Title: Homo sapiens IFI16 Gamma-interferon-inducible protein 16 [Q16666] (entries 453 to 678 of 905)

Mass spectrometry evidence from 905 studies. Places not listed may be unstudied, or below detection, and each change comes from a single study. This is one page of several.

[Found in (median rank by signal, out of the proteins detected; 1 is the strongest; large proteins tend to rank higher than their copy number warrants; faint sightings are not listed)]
- kidney tubulointerstitium — no. 2300 of 6800 (1 study)
- pancreatic cancer cells — no. 2200 of 6300 (1 study)
- UT-7 cells — no. 2200 of 5900 (1 study)
- HFF-1 cells — no. 1900 of 4700 (4 studies, 710 to 2000)
- thoracic aorta — no. 2400 of 6800 (1 study)
- skull — no. 2100 of 5100 (1 study)
- carotid artery — no. 1400 of 2200 (1 study)
- adrenal gland — no. 2300 of 6300 (3 studies, 1800 to 2700)
- kidney cortex — no. 1700 of 3600 (2 studies, 530 to 3000)
- proximal tubular epithelial cells — no. 2300 of 6400 (1 study)
- melanoma tumor — no. 1500 of 2700 (1 study)
- right atrium — no. 2100 of 5200 (2 studies, 1800 to 2500)
- high-grade glioma — no. 1700 of 3500 (2 studies, 1500 to 2000)
- trophectoderm-like cells — no. 2700 of 8600 (1 study)
- liver — no. 2100 of 4900 (11 studies, middle half 1500 to 2600)
- HCA2 fibroblasts — no. 1300 of 2000 (1 study)
- EOL-1 cells — no. 2300 of 5900 (1 study)
- H460 cells — no. 1600 of 3000 (1 study)
- myocardium — no. 2300 of 6000 (1 study)
- PLB-985 cells — no. 2300 of 5900 (1 study)
- bone marrow mesenchymal progenitor cells — no. 1800 of 3500 (1 study)
- lung adenocarcinoma cells — no. 2500 of 7100 (2 studies, 1200 to 3900)
- NLF cells — no. 1800 of 3600 (1 study)
- BJ fibroblasts — no. 1500 of 2500 (1 study)
- ReN-derived astrocytes — no. 1500 of 2300 (1 study)
- pancreatic stroma — no. 1400 of 2000 (1 study)
- iPSC-derived cardiomyocytes — no. 2400 of 6400 (4 studies, 580 to 7200)
- cortical organoids — no. 2100 of 4800 (1 study)
- intrahepatic cholangiocarcinoma cell lines — no. 1600 of 2700 (1 study)
- SU-DIPGXIII cells — no. 1600 of 2600 (1 study)
- monocyte-derived mature dendritic cells (Homo sapiens with Human alphaherpesvirus 2) — no. 1900 of 3900 (1 study)
- pancreatic cancer cell lines — no. 1800 of 3500 (1 study)
- OE33 cells — no. 1900 of 3700 (1 study)
- olfactory neuroepithelial cells — no. 1700 of 2900 (1 study)
- WPMY-1 cells — no. 1800 of 3100 (1 study)
- muscle-tendon tissue — no. 1800 of 3000 (1 study)
- mature monocyte-derived dendritic cells (Homo sapiens with human herpesvirus 2) — no. 2000 of 3800 (1 study)
- left ventricle — no. 2400 of 5600 (4 studies, 2100 to 3800)
- heart left ventricle — no. 2700 of 6800 (2 studies, 2400 to 2900)
- bladder cancer cell lines — no. 2300 of 4900 (1 study)
- mature monocyte-derived dendritic cells — no. 2000 of 3800 (1 study)
- sputum — no. 1700 of 2600 (1 study)
- UMRC-2 cells — no. 1600 of 2400 (1 study)
- testis — no. 2500 of 5700 (1 study)
- HL-60 cells — no. 2500 of 5900 (1 study)
- CFPAC-1 cells — no. 1600 of 2300 (1 study)
- HFE145 cells — no. 1600 of 2400 (1 study)
- kidney — no. 2300 of 4500 (3 studies, 920 to 2800)
- Mast97 cells — no. 3200 of 8700 (1 study)
- HFF-1 cells (Homo sapiens with Monkeypox virus) — no. 1900 of 3000 (1 study)
- IMR-90 cells — no. 3000 of 7500 (1 study)
- PEO1 cells — no. 2700 of 6300 (1 study)
- CaOV3 cells — no. 2500 of 5000 (1 study)
- monocyte-derived mature dendritic cells (Homo sapiens with Human alphaherpesvirus 1) — no. 2200 of 3900 (1 study)
- left atrium — no. 2500 of 5300 (1 study)
- SIG-M5 cells — no. 2700 of 5800 (1 study)
- LS180 cells — no. 3700 of 11000 (1 study)
- SQ20B cells — no. 2000 of 3200 (1 study)
- JSQ-3 cells — no. 2000 of 3300 (1 study)
- NCI-H292 cells — no. 2700 of 6000 (1 study)
- HCT116 cells — no. 3600 of 9900 (2 studies, 1900 to 5200)
- MCF-7 cells — no. 2600 of 5400 (5 studies, 44 to 4100)
- kidney organoids — no. 2200 of 3800 (2 studies, 2100 to 2400)
- SCC61 cells — no. 2100 of 3300 (1 study)
- rectal cancer — no. 2300 of 4000 (1 study)
- differentiated neural progenitor cells — no. 2800 of 5900 (1 study)
- SK-OV-3 cells — no. 2300 of 3900 (3 studies, 730 to 2700)
- cartilage chondrocytes — no. 2000 of 3100 (1 study)
- HEL cells — no. 2700 of 5500 (1 study)
- jejunal mucosa — no. 3000 of 6400 (1 study)
- PL-21 cells — no. 2900 of 5700 (1 study)
- MV4-11 cells — no. 3300 of 7400 (3 studies, 1800 to 3800)
- Calu-3 cells — no. 3300 of 7400 (2 studies, 1900 to 4700)
- iPSC-derived cardiac cells — no. 3200 of 6800 (1 study)
- BT-474 cells — no. 2800 of 5200 (2 studies, 2200 to 3400)
- mature monocyte-derived dendritic cells (Homo sapiens with human herpesvirus 1) — no. 2400 of 3800 (1 study)
- cardiac microtissue — no. 2300 of 3300 (1 study)
- iPSC-derived retinal pigment epithelium — no. 3500 of 7600 (1 study)
- olfactory bulb — no. 2300 of 3300 (1 study)
- MelJuSo cells — no. 2800 of 5000 (2 studies, 1100 to 4600)
- OVCAR-8 cells — no. 3100 of 6000 (1 study)
- T47D cells — no. 2900 of 5200 (2 studies, 2300 to 3600)
- retinal pigment epithelium — no. 3500 of 7100 (1 study)
- LS1034 cells — no. 3800 of 7900 (1 study)
- brain — no. 3000 of 5100 (1 study)
- OVSAHO cells — no. 3000 of 5000 (1 study)
- right atrial appendage — no. 2700 of 3900 (1 study)
- anterior lens capsule — no. 3200 of 5500 (1 study)
- HEK293 cells — no. 3700 of 7300 (6 studies, 2300 to 5900)
- Hep3B2.1-7 cells — no. 3600 of 6600 (1 study)
- SK-BR-3 cells — no. 3300 of 5600 (1 study)
- articular chondrocytes — no. 3800 of 7200 (1 study)
- MIA PaCa-2 cells — no. 3300 of 5500 (2 studies, 2400 to 4200)
- EBC-1 cells — no. 3800 of 7100 (1 study)
- HMC3 cells — no. 4000 of 8100 (2 studies, 2600 to 5500)
- aortic smooth muscle cells — no. 3300 of 5300 (1 study)
- EGI-1 cells — no. 3600 of 5800 (1 study)
- iPSC-derived neurons — no. 4200 of 7400 (2 studies, 2800 to 5700)
- OCI-AML5 cells — no. 3800 of 5900 (1 study)
- A549 cells (Homo sapiens with Influenza B virus) — no. 3700 of 5300 (1 study)
- MDA-MB-468 cells — no. 4600 of 8200 (2 studies, 3200 to 5900)
- ML-2 cells — no. 3900 of 5800 (1 study)
- induced neurons — no. 4100 of 6500 (2 studies, 1600 to 6600)
- cerebral organoids — no. 4600 of 7700 (2 studies, 4400 to 4700)
- exocrine pancreas — no. 4300 of 6700 (1 study)
- prefrontal cortex — no. 4900 of 8500 (1 study)
- SKOV3-IP1 cells — no. 4300 of 6300 (1 study)
- jejunal enterocytes — no. 4300 of 6200 (1 study)
- PC-3 cells — no. 4700 of 7500 (5 studies, 2500 to 5500)
- KCNR cells — no. 5100 of 8700 (1 study)
- hESC-derived organoids — no. 4700 of 7200 (1 study)
- MAST109 cells — no. 5900 of 8700 (1 study)

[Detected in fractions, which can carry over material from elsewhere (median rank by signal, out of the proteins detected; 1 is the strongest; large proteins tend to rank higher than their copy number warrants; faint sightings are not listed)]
- REH cells, nucleus — no. 67 of 1400 (1 study)
- KBM-7 cells, chromatin — no. 110 of 3200 (1 study)
- fibroblasts, nucleus (Homo sapiens with Murine respirovirus) — no. 180 of 6600 (1 study)
- coronary artery endothelial cells, nucleus — no. 100 of 1200 (1 study)
- fibroblasts, nucleus — no. 240 of 6600 (1 study)
- HEK293 cells, nucleus — no. 140 of 1200 (1 study)
- SUP-B15 cells, cell surface — no. 210 of 2300 (1 study)
- RPMI 8226 cells, cell surface — no. 240 of 2900 (2 studies, 240 to 250)
- TOM-1 cells, cell surface — no. 220 of 2300 (1 study)
- BEL-1 cells, cell surface — no. 230 of 2300 (1 study)
- SU-DHL-5 cells, chromatin — no. 280 of 3400 (1 study)
- BEAS-2B cells, nucleus — no. 300 of 3600 (1 study)
- KOPN-8 cells, cell surface — no. 240 of 2100 (1 study)
- BV-173 cells, cell surface — no. 280 of 2500 (1 study)
- ARH-77 cells, cell surface — no. 280 of 2500 (1 study)
- SEM cells, cell surface — no. 290 of 2400 (1 study)
- iPSC-derived cardiac fibroblast matrix, decellularized extracellular matrix — no. 470 of 5700 (1 study)
- RS4;11 cells, cell surface — no. 330 of 2600 (1 study)
- EBV B lymphoblastoid cells, cell surface — no. 360 of 2700 (1 study)
- MDA-MB-231 cells, nucleus — no. 490 of 4600 (1 study)
- RPE1 cells, DNA-protein cross-links — no. 350 of 2200 (1 study)
- Jurkat cells, extracellular vesicles — no. 430 of 3100 (2 studies, 400 to 460)
- KG-1a cells, SMA-resistant membranes — no. 400 of 2700 (1 study)
- KE-37 cells, centrosomes — no. 450 of 3000 (1 study)
- engineered vascular tissue, ECM-enriched extract (guanidine) — no. 730 of 7800 (1 study)
- brain microvascular endothelial cells, extracellular vesicles — no. 470 of 2900 (1 study)
- glioblastoma cells, mitochondria-associated membranes — no. 780 of 7500 (1 study)
- BLaER1 cells, chromatin — no. 630 of 4800 (1 study)
- RPE1 cells, chromatin — no. 650 of 4600 (1 study)
- AMO-1 cells, cell surface — no. 500 of 2600 (3 studies, 470 to 510)
- SiHa cells, cytoplasm — no. 480 of 2200 (1 study)
- OE21 cells, culture medium — no. 360 of 1200 (1 study)
- blood plasma, depleted of abundant proteins — no. 500 of 2200 (1 study)
- brain microvessels, microvessels — no. 430 of 1600 (1 study)
- MM.1S cells, cell surface — no. 600 of 2900 (1 study)
- REH cells, cell surface — no. 540 of 2300 (1 study)
- myeloma plasma cells, cell surface — no. 530 of 2000 (1 study)
- pancreatic cancer cell lines, cell surface — no. 720 of 3600 (1 study)
- NCI-H358 cells in decellularized lung scaffold, extracellular matrix extract (Homo sapiens with Rattus norvegicus) — no. 660 of 3000 (1 study)
- NCI-H358 tumoroids, extracellular matrix extract — no. 640 of 2500 (1 study)
- cerebral cortex, microvessels — no. 1100 of 6100 (1 study)
- HEK293 cells, chromatin — no. 960 of 4500 (1 study)
- MDS-L cells, nucleus — no. 720 of 2400 (1 study)
- metastatic melanoma tissue, extracellular vesicles — no. 1100 of 6000 (1 study)
- pancreatic cancer cell lines, nucleus — no. 800 of 2800 (1 study)
- engineered vascular tissue, soluble extract — no. 1400 of 8100 (1 study)
- SK-N-AS cells, plasma membrane — no. 1100 of 4400 (1 study)
- fibroblasts, organelles (Homo sapiens with Murine respirovirus) — no. 1500 of 6700 (1 study)
- fibroblasts, organelles — no. 1500 of 6700 (1 study)
- IMR-90 cells, insoluble fraction — no. 1600 of 7300 (1 study)
- foreskin fibroblasts, cytoplasm — no. 1500 of 5900 (1 study)

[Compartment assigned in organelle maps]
- nucleus — NCI-H1568 cells, NCI-H1975 cells, NCI-H2009 cells, NCI-H727 cells
- chromatin — U2OS cells, THP-1 cells

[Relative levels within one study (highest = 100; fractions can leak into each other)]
- upper aerodigestive tract cancer cell lines 100, skin cancer cell lines 77, pleura cancer cell lines 69, thyroid cancer cells 59, down to endometrium cancer cell lines 6
- HCC70 cells 100, HCC1954 cells 63, HCC1569 cells 43, BT-549 cells 25, down to SK-BR-3 cells 9
- MDA-MB-157 cells 100, HCC38 cells 66, SUM149PT cells 62, BT-20 cells 28, down to CAL-51 cells 16
- MDA-MB-231 cells 100, BT-549 cells 28, HCC1937 cells 16, HCC1599 cells 13, down to MDA-MB-468 cells 12
- Kupffer cells 100, liver sinusoidal endothelial cells 52, hepatic stellate cells 23
- foreskin fibroblasts 100, embryoid bodies 8, induced pluripotent stem cells 5
- RKO cells 100, induced pluripotent stem cells 11, HT-29 cells 11
- foreskin fibroblasts 100, embryoid bodies 25, embryonic stem cells 19
- foreskin fibroblasts 100, embryoid bodies 98, embryonic stem cells 28
- ECRF24 cells 100, A-498 cells 31, ACHN cells 31
- TOM-1 cells cell surface 100, SUP-B15 cells cell surface 87, BEL-1 cells cell surface 71, KOPN-8 cells cell surface 70, down to REH cells cell surface 28
- KG-1 cells 100, KG-1a cells 97, RS4;11 cells 51, SD-1 cells 50, down to MOLM-13 cells 1
- MN-60 cells 100, 380 cells 98, HPB-ALL cells 88, DND-41 cells 78, down to KARPAS-45 cells 20
- KYSE-270 cells 100, TT cells 71, SU.86.86 cells 52
- foreskin fibroblasts 100, 2102Ep cells 42, embryonic stem cells 2
- Jurkat cells 100, CAL-33 cells 52, HEK293T cells 7, SK-N-AS cells 3
- stromal vascular fraction 100, white adipose tissue 39
- RPE1 cells 100, U2OS cells 100, HEK293T cells 5, HCT116 cells 3
- SNU-387 cells 100, SNU-182 cells 21, HLF cells 16, HLE cells 16, down to HepG2 cells 1
- SK-MEL-147 cells 100, Jurkat cells 91, LPS141 cells 75, NCI-H1975 cells 51, down to SK-MEL-2 cells 41
- H929 cells extracellular vesicles 100, MM.1S cells extracellular vesicles 18, U266 cells extracellular vesicles 1
- SW1990 cells 100, Panc 10.05 cells 84, HPAC cells 42, AsPC-1 cells 35, down to PANC-1 cells 1
- Jurkat cells 100, RKO cells 57, GAMG cells 22, U2OS cells 11, down to HEK293 cells 1
- SNU-387 cells 100, SNU-182 cells 21, PH5CH-LTm cells 17, HLF cells 16, down to HepG2 cells 1
- GIN8 cells 100, astrocytes 41, GIN28 cells 39, GIN31 cells 35
- ES-2 cells 100, JHOC-5 cells 27, KURAMOCHI cells 26, CaOV3 cells 16, down to IGROV1 cells 2
- MOLM-16 cells 100, NOMO-1 cells 22, K562 cells 6
- MCF10A cells 100, MDA-MB-231 cells 62, BT-549 cells 17
- fractions of MDA-MB-231 cells: small extracellular vesicles 100, blebbisomes 46, motile vesicles 31, large extracellular vesicles 28

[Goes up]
- gefitinib (48 h) vs untreated, both with control siRNA — human A431 epidermoid carcinoma cells — 1.4× (n=3)
- gefitinib (48 h) vs untreated, both with BCL6 siRNA — human A431 epidermoid carcinoma cells — 1.3× (n=3)
- bleomycin (60 ug/mL, 72 h) vs DMSO control — human A549 lung adenocarcinoma cells — 2.9× (n=5)
- influenza A virus infection (18 h) vs mock — human A549 cells — 2.5× (n=3)
- cisplatin vs dimethylformamide vehicle — human A549 lung carcinoma cells — 2.7× (n=5)
- wild-type IFN-beta 10x vs mock — human A549 lung epithelial cells carrying an ISG15-promoter Renilla reporter (AIR cells) — quantified only in WT IFNb 10x (n=3)
- IFN-beta deltaS13 1x vs mock — human A549 lung epithelial cells carrying an ISG15-promoter Renilla reporter (AIR cells) — quantified only in dS13 IFNb 1x (n=3)
- IFN-beta deltaS13 10x vs mock — human A549 lung epithelial cells carrying an ISG15-promoter Renilla reporter (AIR cells) — quantified only in dS13 IFNb 10x (n=3)
- IFN-beta deltaS13 vs wild-type IFN-beta, both at 1x dose — human A549 lung epithelial cells carrying an ISG15-promoter Renilla reporter (AIR cells) — 2.8× (n=3)
- nsp15 H235A EndoU mutant vs wild-type SARS-CoV-2 (72 h) — human stem cell-derived lung alveolar type II epithelial cells — quantified only in H235A 72h (n=3)
- nsp15 K290A EndoU mutant vs wild-type SARS-CoV-2 (72 h) — human stem cell-derived lung alveolar type II epithelial cells — quantified only in K290A 72h (n=3)
- Crohn's disease affected area vs control — ascending colon biopsies from pediatric patients — 2.2× (n=32)
- ulcerative colitis affected area vs control — ascending colon biopsies from pediatric patients — 1.7× (n=30)
- interferon-gamma vs untreated — immortalized fetal human astrocytes (SV40) — 1.9× (n=3)
- chronic granulomatous disease vs healthy — purified blood neutrophil granulocytes from humans — 1.7× (n=5)
- CHIR99021 plus IFN-gamma vs IFN-gamma alone — concentrated conditioned medium of human bone marrow-derived multipotent stromal cells cultured in serum-free medium — 2.2× (n=4)
- RS-35d (20 µM, 24 h) vs DMSO vehicle — human BxPC-3 pancreatic ductal adenocarcinoma cells — 1.6× (n=3)
- TNFa-mix vs untreated — human Caco-2 cells — quantified only in TNFa-mix (n=6)
- ancestral SARS-CoV-2 (3 days) vs UV-inactivated ancestral virus — human Calu-3 lung adenocarcinoma cells — 2.8× (n=3)
- ancestral SARS-CoV-2 (3 days) vs not infected — human Calu-3 lung adenocarcinoma cells — 3.2× (n=3)
- alpha variant SARS-CoV-2 (3 days) vs not infected — human Calu-3 lung adenocarcinoma cells — 2.9× (n=3)
- ancestral SARS-CoV-2 (7 days) vs UV-inactivated ancestral virus — human Calu-3 lung adenocarcinoma cells — 3.5× (n=3); this study has 2 more such comparisons
- hESC-macrophage engraftment vs no macrophages, day 3 — engineered cardiac microtissues from human embryonic stem cell-derived cardiomyocytes and fibroblasts — 1.5× (n=7)
- inflamed Crohn's disease vs non-IBD control — colon mucosa from surgical resections of humans — 2.1× (n=8)
- interferon gamma (600 ng/ml, 48 h) vs DMSO vehicle control — colorectal cancer patient-derived organoid cells expanded in culture — 29× (n=3)
- colorectal adenocarcinoma vs matched benign colonic mucosa — colorectal adenocarcinoma tissue of colorectal cancer patients vs colonic mucosa of colorectal cancer patients — 1.8× (n=15)
- embryoid bodies vs iPSCs — embryoid bodies differentiated from human hi12 iPSCs vs human hi12 induced pluripotent stem cells — 1.5× (n=3)
- embryoid body differentiation vs undifferentiated stem cells — embryoid bodies differentiated from human HS980 embryonic stem cells vs human HS980 embryonic stem cells — 3.4× (n=3)
- DRESS vs healthy skin — pan-cytokeratin-positive keratinocytes laser-microdissected from FFPE skin biopsies of people — 1.8× (n=5)
- toxic epidermal necrolysis vs healthy skin — pan-cytokeratin-positive keratinocytes laser-microdissected from FFPE skin biopsies of people — 1.9× (n=5)
- active eosinophilic esophagitis vs controls without active disease — esophageal biopsies from people — 1.6× (n=15)
- doxycycline-induced EWSR1-FLI1 knockdown vs untreated — human EW-1 Ewing sarcoma cells with doxycycline-inducible EWSR1-FLI1 shRNA — 2.6× (n=3)